Title: Metabolites identified in pyloric caeca of farmed Kyphosus vaigiensis fed seaweed diets

Kyphosus vaigiensis, the brassy chub, is a herbivorous reef fish that relies on gut microbial fermentation to break down seaweed. Farmed fish were raised on Sargassum (a brown alga), Gracilaria (a red alga) or a mixture of both, and contents and tissue of their pyloric caeca were profiled by untargeted LC-MS/MS with spectral library matching. The different diets are combined here.

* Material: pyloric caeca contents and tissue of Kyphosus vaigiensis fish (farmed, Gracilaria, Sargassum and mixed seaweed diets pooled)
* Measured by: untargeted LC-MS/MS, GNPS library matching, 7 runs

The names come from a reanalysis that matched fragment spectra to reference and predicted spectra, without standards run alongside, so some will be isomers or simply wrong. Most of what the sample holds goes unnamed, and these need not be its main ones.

* N6-Succinyladenosine  identified in 6 of 7 runs
* Tryptophan  identified in 5 of 7 runs
* Tyrosine  identified in 5 of 7 runs
* Histidine  identified in 4 of 7 runs
* Glycerophosphocholine  identified in 3 of 7 runs
* Nicotinamide  identified in 2 of 7 runs

N6-succinyladenosine, a derivative of the purine synthesis intermediate adenylosuccinate, was named in nearly every fish, alongside tryptophan, tyrosine and histidine. Glycerophosphocholine and nicotinamide were identified less consistently. Spectral library matching names only a handful of compounds, so this is far from a full inventory of the caeca.